# Polar metabolites of mouse fourth-ventricle choroid plexus collected in the morning

The choroid plexus is a secretory epithelium in the brain ventricles that forms the blood–cerebrospinal fluid barrier and produces cerebrospinal fluid. Fourth-ventricle choroid plexus was dissected from adult male CD-1 mice kept on a 12-hour light/dark cycle and collected at 9 a.m., two hours after lights on, during the animals' rest phase. Tissue was extracted in 80% methanol and measured by targeted LC-MS covering central carbon metabolism, amino acids, nucleotides and cofactors.

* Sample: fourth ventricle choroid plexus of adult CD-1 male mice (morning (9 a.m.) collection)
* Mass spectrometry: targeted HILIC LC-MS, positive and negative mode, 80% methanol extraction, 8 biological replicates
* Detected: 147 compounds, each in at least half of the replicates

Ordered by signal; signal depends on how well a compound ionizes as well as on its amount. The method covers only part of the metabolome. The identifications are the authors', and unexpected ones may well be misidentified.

| metabolite | seen in |
| --- | --- |
| Phosphocholine | 8/8 |
| Creatine | 8/8 |
| CAR 2:0 | 8/8 |
| Betaine | 8/8 |
| Glutamine | 8/8 |
| Carnitine | 8/8 |
| Ascorbic acid | 8/8 |
| Aspartic acid | 8/8 |
| Taurine | 8/8 |
| Lactic acid | 8/8 |
| Glutamic acid | 8/8 |
| Hypoxanthine | 8/8 |
| Proline | 8/8 |
| Malic acid | 8/8 |
| Citric acid | 8/8 |
| Arginine | 8/8 |
| Nicotinamide | 8/8 |
| Inosine | 8/8 |
| Histidine | 8/8 |
| Carnosine | 8/8 |
| NAD+ | 8/8 |
| Sarcosine or Alanine | 8/8 |
| S-Adenosylmethionine | 8/8 |
| Methionine | 8/8 |
| Glutathione | 8/8 |
| Adenine | 8/8 |
| myo-Inositol | 8/8 |
| Pantothenic acid | 8/8 |
| CAR 4:0 | 8/8 |
| Lysine | 8/8 |
| Phosphoethanolamine | 8/8 |
| 2-Hydroxyglutaric acid | 8/8 |
| Choline | 8/8 |
| Leucine | 8/8 |
| Pipecolic acid | 8/8 |
| Tryptophan | 8/8 |
| Valine | 8/8 |
| Glucose | 8/8 |
| Tyrosine | 8/8 |
| Threonine | 8/8 |
| Creatinine | 8/8 |
| Glutathione disulfide | 8/8 |
| Itaconic acid | 8/8 |
| Citrulline | 8/8 |
| CAR 3:0 | 8/8 |
| CAR 5:0 | 8/8 |
| Xanthine | 8/8 |
| Isoleucine | 8/8 |
| Fumaric acid | 8/8 |
| Cytidine | 8/8 |
| Uric acid | 8/8 |
| Phenylalanine | 8/8 |
| Urocanic acid | 7/8 |
| ATP | 8/8 |
| GABA | 8/8 |
| N-Acetylglutamine | 8/8 |
| Glucose 6-phosphate | 8/8 |
| Succinic acid | 8/8 |
| Asymmetric dimethylarginine | 8/8 |
| Hexose phosphate | 8/8 |
| Glyceric acid | 8/8 |
| Guanine | 8/8 |
| Anserine | 8/8 |
| cis-Aconitic acid | 8/8 |
| 2-Aminoadipic acid | 8/8 |
| Dimethylglycine | 7/8 |
| 3-Phosphoglyceric acid | 8/8 |
| Ornithine | 8/8 |
| Uracil | 8/8 |
| AMP | 8/8 |
| Phosphocreatine | 8/8 |
| ADP | 8/8 |
| Serine | 8/8 |
| Hydroxyproline or 5-Aminolevulinic acid | 8/8 |
| Pseudouridine | 8/8 |
| Guanosine | 8/8 |
| UDP-hexose | 8/8 |
| IMP | 8/8 |
| Allantoin | 8/8 |
| N-Acetylaspartic acid | 8/8 |
| Phosphoenolpyruvic acid | 8/8 |
| Argininosuccinic acid | 8/8 |
| cAMP | 8/8 |
| Pyruvic acid | 8/8 |
| Methionine sulfoxide | 8/8 |
| Guanidoacetic acid | 8/8 |
| 3-Hydroxybutyric acid | 8/8 |
| N-Acetylserine | 8/8 |
| NADP+ | 8/8 |
| Sedoheptulose 7-phosphate | 8/8 |
| CDP-choline | 8/8 |
| S-Adenosylhomocysteine | 8/8 |
| Asparagine | 8/8 |
| DHAP | 8/8 |
| Acetyl-CoA | 8/8 |
| 5'-Methylthioadenosine | 8/8 |
| Orotic acid | 8/8 |
| Coenzyme A | 8/8 |
| NADH | 7/8 |
| Deoxycytidine | 8/8 |
| Glycine | 8/8 |
| Homocitrulline | 8/8 |
| beta-Alanine | 5/8 |
| UTP | 8/8 |
| Saccharopine | 8/8 |
| Serotonin | 8/8 |
| Cystathionine | 8/8 |
| N-Formylmethionine | 8/8 |
| Glycerol 3-phosphate | 8/8 |
| N-Acetyllysine | 4/8 |
| UDP | 8/8 |
| Ribose 5-phosphate or Ribulose 5-phosphate or 3-Methyllysine | 8/8 |
| N-Acetylmethionine | 8/8 |
| Kynurenic acid | 8/8 |
| GDP | 8/8 |
| GTP | 8/8 |
| GMP | 8/8 |
| Phosphoserine | 8/8 |
| Ureidosuccinic acid | 8/8 |
| Hypotaurine | 8/8 |
| 2-Hydroxybutyric acid | 6/8 |
| N-Acetylphenylalanine | 8/8 |
| UMP | 8/8 |
| Pyridoxal | 8/8 |
| ADP-ribose | 8/8 |
| Uridine | 8/8 |
| Fructose 1,6-bisphosphate | 8/8 |
| Cystine | 7/8 |
| Nicotinic acid | 4/8 |
| Lipoic acid | 7/8 |
| N-Acetylglutamic acid | 8/8 |
| 5-Hydroxyindoleacetic acid | 8/8 |
| Succinyl-CoA | 8/8 |
| Erythrose 4-phosphate | 8/8 |
| 4-Aminobenzoic acid | 8/8 |
| Glycineamide ribonucleotide | 8/8 |
| CTP | 8/8 |
| 6-Phosphogluconic acid | 8/8 |
| Quinolinic acid | 8/8 |
| CMP | 8/8 |
| AICAR | 8/8 |
| NADPH | 6/8 |
| CDP | 8/8 |
| Xanthosine | 8/8 |
| Homocysteine sulfinic acid | 8/8 |
| N-Acetylornithine | 8/8 |
| Cysteic acid | 6/8 |

Phosphocholine, creatine, acetylcarnitine and betaine have the strongest signals, and the osmolytes taurine and myo-inositol are also well represented. Ascorbic acid ranks high, which fits the choroid plexus's known role in transporting vitamin C into cerebrospinal fluid. Signal intensities depend on how well each compound ionizes, so ranks across different compounds are only a rough guide to their relative amounts.